Title: Neurospora crassa NCU03438 Actin-related protein 2/3 complex subunit 5

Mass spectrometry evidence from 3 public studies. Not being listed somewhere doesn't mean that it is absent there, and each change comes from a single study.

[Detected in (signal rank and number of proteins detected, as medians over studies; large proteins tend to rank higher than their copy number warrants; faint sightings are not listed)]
  cultured cells	no. 1000 of 3200 (2 studies, 890 to 1200)
  conidia	no. 1600 of 3600 (1 study)
  mycelium	no. 1900 of 3600 (1 study)